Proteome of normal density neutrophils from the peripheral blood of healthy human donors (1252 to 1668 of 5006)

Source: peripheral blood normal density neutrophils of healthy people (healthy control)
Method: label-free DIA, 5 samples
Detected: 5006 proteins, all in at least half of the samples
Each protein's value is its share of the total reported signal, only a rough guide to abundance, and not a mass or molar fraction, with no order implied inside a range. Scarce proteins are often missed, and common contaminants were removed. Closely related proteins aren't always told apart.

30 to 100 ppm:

| Gene | Accession |
| --- | --- |
| ABCF1 | Q8NE71 |
| ABI1 | Q8IZP0 |
| ACAA1 | P09110 |
| ACAT2 | Q9BWD1 |
| ACIN1 | Q9UKV3 |
| ACO1 | P21399 |
| ACTR1A | P61163 |
| AGA | P20933 |
| AGAP2 | Q99490 |
| AGFG1 | P52594 |
| AGO1 | Q9UL18 |
| AGTPBP1 | Q9UPW5 |
| AHCTF1 | Q8WYP5 |
| AHSA1 | O95433 |
| AIMP1 | Q12904 |
| ALPL | P05186 |
| ANKFY1 | Q9P2R3 |
| ANKRD13A | Q8IZ07 |
| ANKRD44 | Q8N8A2 |
| ANO6 | Q4KMQ2 |
| AP1G2 | O75843 |
| AP2S1 | P53680 |
| AP3M1 | Q9Y2T2 |
| API5 | Q9BZZ5 |
| ARF5 | P84085 |
| ARF6 | P62330 |
| ARHGAP30 | Q7Z6I6 |
| ARHGEF18 | Q6ZSZ5 |
| ARMT1 | Q9H993 |
| ARSA | P15289 |
| ATP13A1 | Q9HD20 |
| ATP5MG | O75964 |
| ATP5PO | P48047 |
| ATP6AP1 | Q15904 |
| ATP6V1D | Q9Y5K8 |
| ATP6V1H | Q9UI12 |
| BACC1 | Q8IXM2 |
| BPNT1 | O95861 |
| BRD4 | O60885 |
| BRI3BP | Q8WY22 |
| BROX | Q5VW32 |
| BUB3 | O43684 |
| BZW1 | Q7L1Q6 |
| CA1 | P00915 |
| CA2 | P00918 |
| CARHSP1 | Q9Y2V2 |
| CASP10 | Q92851 |
| CASP3 | P42574 |
| CASP4 | P49662 |
| CBFB | Q13951 |
| CCAR1 | Q8IX12 |
| CD55 | P08174 |
| CD59 | P13987 |
| CD93 | Q9NPY3 |
| CDC5L | Q99459 |
| CDK11B | P21127 |
| CDV3 | Q9UKY7 |
| CELF2 | O95319 |
| CEMIP2 | Q9UHN6 |
| CERT1 | Q9Y5P4 |
| CHMP1B | Q7LBR1 |
| CHMP2A | O43633 |
| CHMP4B | Q9H444 |
| CLEC4D | Q8WXI8 |
| CMPK1 | P30085 |
| CNK3/IPCEF1/IPCEF1 | G9CGD6 |
| CNP | P09543 |
| CNPY2 | Q9Y2B0 |
| COPS2 | P61201 |
| COPS4 | Q9BT78 |
| CORO1B | Q9BR76 |
| CPSF6 | Q16630 |
| CPT1A | P50416 |
| CPT2 | P23786 |
| CRYBG1 | Q9Y4K1 |
| CSNK2A1 | P68400 |
| CSRP1 | P21291 |
| CTPS1 | P17812 |
| CTSB | P07858 |
| CUL4B | Q13620 |
| CUX1 | P39880 |
| CXCR2 | P25025 |
| CXorf38 | Q8TB03 |
| CYB5R1 | Q9UHQ9 |
| CYBC1 | Q9BQA9 |
| CYTH1 | Q15438 |
| CZIB | Q9NWV4 |
| DAZAP1 | Q96EP5 |
| DCTN3 | O75935 |
| DCTN4 | Q9UJW0 |
| DCXR | Q7Z4W1 |
| DDX23 | Q9BUQ8 |
| DDX42 | Q86XP3 |
| DECR1 | Q16698 |
| DENND3 | A2RUS2 |
| DERA | Q9Y315 |
| DMXL1 | Q9Y485 |
| DNAJC5 | Q9H3Z4 |
| DNAJC8 | O75937 |
| DPM1 | O60762 |
| DRG1 | Q9Y295 |
| DTYMK | P23919 |
| DYNC1I2 | Q13409 |
| ECHDC1 | Q9NTX5 |
| EEFSEC | P57772 |
| EIF1AX | P47813 |
| EIF2B1 | Q14232 |
| EIF2S2 | P20042 |
| EIF3E | P60228 |
| EIF3H | O15372 |
| EIF3M | Q7L2H7 |
| EIF4B | P23588 |
| ELAVL1 | Q15717 |
| ELMO2 | Q96JJ3 |
| ENOPH1 | Q9UHY7 |
| EPB41 | P11171 |
| EPS15 | P42566 |
| EPS15L1 | Q9UBC2 |
| ERLIN1 | O75477 |
| EXOC2 | Q96KP1 |
| EXOC5 | O00471 |
| EXOC7 | Q9UPT5 |
| EXOC8 | Q8IYI6 |
| F5 | P12259 |
| FAM107B | Q9H098 |
| FAM120A | Q9NZB2 |
| FARSB | Q9NSD9 |
| FBP1 | P09467 |
| FCGR2A | P12318 |
| FGB | P02675 |
| FPR1 | P21462 |
| FPR2 | P25090 |
| FRYL | O94915 |
| FTH1 | P02794 |
| FUCA1 | P04066 |
| GAA | P10253 |
| GALK1 | P51570 |
| GAPVD1 | Q14C86 |
| GATD3 | P0DPI2 |
| GCN1 | Q92616 |
| GFPT1 | Q06210 |
| GIMAP4 | Q9NUV9 |
| GLRX | P35754 |
| GLUL | P15104 |
| GMPPA | Q96IJ6 |
| GMPPB | Q9Y5P6 |
| GMPR2 | Q9P2T1 |
| GMPS | P49915 |
| GNA11 | P29992 |
| GNPDA2 | Q8TDQ7 |
| GPCPD1 | Q9NPB8 |
| GPS1 | Q13098 |
| GPX4 | P36969 |
| GRIPAP1 | Q4V328 |
| GSTK1 | Q9Y2Q3 |
| HDAC1 | Q13547 |
| HGS | O14964 |
| HIP1 | O00291 |
| HMGA1 | P17096 |
| HS1BP3 | Q53T59 |
| HSDL2 | Q6YN16 |
| HVCN1 | Q96D96 |
| IFI35 | P80217 |
| ILVBL | A1L0T0 |
| IPO7 | O95373 |
| IST1 | P53990 |
| ITGA6 | P23229 |
| ITPR2 | Q14571 |
| ITSN2 | Q9NZM3 |
| JAK1 | P23458 |
| KHDRBS1 | Q07666 |
| KIF1B | O60333 |
| KLC1 | Q07866 |
| LAMTOR1 | Q6IAA8 |
| LAMTOR2 | Q9Y2Q5 |
| LANCL1 | O43813 |
| LCK | P06239 |
| LILRA6 | Q6PI73 |
| LNPK | Q9C0E8 |
| LPCAT3 | Q6P1A2 |
| LRBA | P50851 |
| LRCH4 | O75427 |
| LRG1 | P02750 |
| LSM2 | Q9Y333 |
| LSM4 | Q9Y4Z0 |
| LSM6 | P62312 |
| LUC7L2 | Q9Y383 |
| LY75 | O60449 |
| LYST | Q99698 |
| LZIC | Q8WZA0 |
| MANF | P55145 |
| MAP4K4 | O95819 |
| MARK2 | Q7KZI7 |
| MARK3 | P27448 |
| MAT2A | P31153 |
| MAT2B | Q9NZL9 |
| MCTS1 | Q9ULC4 |
| MFSD10 | Q14728 |
| MLEC | Q14165 |
| MLKL | Q8NB16 |
| MPST | P25325 |
| MTMR10 | Q9NXD2 |
| MTMR3 | Q13615 |
| MX2 | P20592 |
| MYG1 | Q9HB07 |
| NAA15 | Q9BXJ9 |
| NAE1 | Q13564 |
| NAP1L1 | P55209 |
| NAP1L4 | Q99733 |
| NCK1 | P16333 |
| NDUFA9 | Q16795 |
| NDUFV1 | P49821 |
| NEDD4 | P46934 |
| NFKB2 | Q00653 |
| NHLRC2 | Q8NBF2 |
| NIT1 | Q86X76 |
| NMT1 | P30419 |
| NOMO2 | Q5JPE7 |
| NOP56 | O00567 |
| NUCB1 | Q02818 |
| NUCB2 | P80303 |
| NUDT21 | O43809 |
| NUDT3 | O95989 |
| NUDT5 | Q9UKK9 |
| NUP155 | O75694 |
| NUP214 | P35658 |
| NUP50 | Q9UKX7 |
| OGA | O60502 |
| OPLAH | O14841 |
| P0DOX7 | P0DOX7 |
| PACS1 | Q6VY07 |
| PAFAH1B3 | Q15102 |
| PARP1 | P09874 |
| PAXX | Q9BUH6 |
| PCNA | P12004 |
| PCYOX1 | Q9UHG3 |
| PCYT1A | P49585 |
| PDHA1 | P08559 |
| PDPK1 | O15530 |
| PDS5A | Q29RF7 |
| PFAS | O15067 |
| PFKFB4 | Q16877 |
| PGLS | O95336 |
| PGM2L1 | Q6PCE3 |
| PHKB | Q93100 |
| PHKG2 | P15735 |
| PIGT | Q969N2 |
| PIK3AP1 | Q6ZUJ8 |
| PIP4K2A | P48426 |
| PIP4P2 | Q8N4L2 |
| PITHD1 | Q9GZP4 |
| PITPNA | Q00169 |
| PLD1 | Q13393 |
| PLEKHA2 | Q9HB19 |
| PLP2 | Q04941 |
| PMM2 | O15305 |
| POLR2A | P24928 |
| POLR2B | P30876 |
| PPID | Q08752 |
| PPM1A | P35813 |
| PPP1CB | P62140 |
| PPP2R1B | P30154 |
| PPP3R1 | P63098 |
| PPP6C | O00743 |
| PRG2 | P13727 |
| PRKAA1 | Q13131 |
| PRKAG1 | P54619 |
| PRMT5 | O14744 |
| PRPF19 | Q9UMS4 |
| PRPS2 | P11908 |
| PRPSAP1 | Q14558 |
| PSD4 | Q8NDX1 |
| PSMB6 | P28072 |
| PSMD13 | Q9UNM6 |
| PSMD4 | P55036 |
| PSMD5 | Q16401 |
| PSMD8 | P48556 |
| PTBP3 | O95758 |
| PTPN23 | Q9H3S7 |
| PUF60 | Q9UHX1 |
| QARS1 | P47897 |
| RAB13 | P51153 |
| RAB29 | O14966 |
| RAB33B | Q9H082 |
| RAB3GAP1 | Q15042 |
| RAB3GAP2 | Q9H2M9 |
| RAB8B | Q92930 |
| RABL6 | Q3YEC7 |
| RALGAPA2 | Q2PPJ7 |
| RASGRP4 | Q8TDF6 |
| RBM39 | Q14498 |
| RCC1 | P18754 |
| REL | Q04864 |
| RENBP | P51606 |
| RHEB | Q15382 |
| RIGI | O95786 |
| RIN3 | Q8TB24 |
| RPL10 | P27635 |
| RPL10A | P62906 |
| RPL14 | P50914 |
| RPL15 | P61313 |
| RPL17 | P18621 |
| RPL18A | Q02543 |
| RPL23 | P62829 |
| RPL24 | P83731 |
| RPL30 | P62888 |
| RPL35 | P42766 |
| RPL36 | Q9Y3U8 |
| RPL8 | P62917 |
| RPL9 | P32969 |
| RPLP0 | P05388 |
| RPS11 | P62280 |
| RPS17 | P08708 |
| RPS21 | P63220 |
| RPS23 | P62266 |
| RPS5 | P46782 |
| RRBP1 | Q9P2E9 |
| SAFB | Q15424 |
| SAR1A | Q9NR31 |
| SART3 | Q15020 |
| SASH3 | O75995 |
| SCAMP2 | O15127 |
| SCYL2 | Q6P3W7 |
| SDHB | P21912 |
| SEC13 | P55735 |
| SEC22B | O75396 |
| SEC23IP | Q9Y6Y8 |
| SEC24C | P53992 |
| SEC63 | Q9UGP8 |
| SELENOT | P62341 |
| SEMA4A | Q9H3S1 |
| SEPSECS | Q9HD40 |
| SEPTIN2 | Q15019 |
| SHMT1 | P34896 |
| SIGLEC5 | O15389 |
| SIGLEC9 | Q9Y336 |
| SKIC3 | Q6PGP7 |
| SKIC8 | Q9GZS3 |
| SLC15A4 | Q8N697 |
| SLC25A20 | O43772 |
| SLC27A2 | O14975 |
| SLCO4C1 | Q6ZQN7 |
| SMARCA2 | P51531 |
| SMARCD2 | Q92925 |
| SMC5 | Q8IY18 |
| SMS | P52788 |
| SNRPB/SNRPN | P14678 |
| SNRPF | P62306 |
| SNX2 | O60749 |
| SNX5 | Q9Y5X3 |
| SNX6 | Q9UNH7 |
| SORD | Q00796 |
| SOS2 | Q07890 |
| SRPRB | Q9Y5M8 |
| SRSF6 | Q13247 |
| SSBP1 | Q04837 |
| SSR1 | P43307 |
| SSRP1 | Q08945 |
| STAT6 | P42226 |
| STK38 | Q15208 |
| STT3A | P46977 |
| STX3 | Q13277 |
| SUCLG1 | P53597 |
| SUGT1 | Q9Y2Z0 |
| SULT1B1 | O43704 |
| SUPT5H | O00267 |
| TAF1 | P21675 |
| TANGO2 | Q6ICL3 |
| TARDBP | Q13148 |
| TBC1D2B | Q9UPU7 |
| TBC1D5 | Q92609 |
| TECR | Q9NZ01 |
| THYN1 | Q9P016 |
| TIMP2 | P16035 |
| TIPRL | O75663 |
| TLR2 | O60603 |
| TM9SF2 | Q99805 |
| TMED5 | Q9Y3A6 |
| TMED7 | Q9Y3B3 |
| TMEM33 | P57088 |
| TNFAIP2 | Q03169 |
| TNFAIP8L2 | Q6P589 |
| TOM1 | O60784 |
| TOR1A | O14656 |
| TOR4A | Q9NXH8 |
| TRA2B | P62995 |
| TRIM28 | Q13263 |
| TRIP12 | Q14669 |
| TRRAP | Q9Y4A5 |
| TSG101 | Q99816 |
| TST | Q16762 |
| TXNDC17 | Q9BRA2 |
| TXNDC5 | Q8NBS9 |
| UBA2 | Q9UBT2 |
| UBA7 | P41226 |
| UBASH3B | Q8TF42 |
| UBLCP1 | Q8WVY7 |
| UCHL3 | P15374 |
| UNC45A | Q9H3U1 |
| UQCRB | P14927 |
| UQCRC1 | P31930 |
| UQCRFS1 | P47985 |
| USP39 | Q53GS9 |
| USP4 | Q13107 |
| USP47 | Q96K76 |
| VAC14 | Q08AM6 |
| VAMP2 | P63027 |
| VAMP7 | P51809 |
| VPS13A | Q96RL7 |
| VPS13C | Q709C8 |
| VPS33A | Q96AX1 |
| VPS39 | Q96JC1 |
| VPS52 | Q8N1B4 |
| VTA1 | Q9NP79 |
| WDFY1 | Q8IWB7 |
| WDR5 | P61964 |
| WNK1 | Q9H4A3 |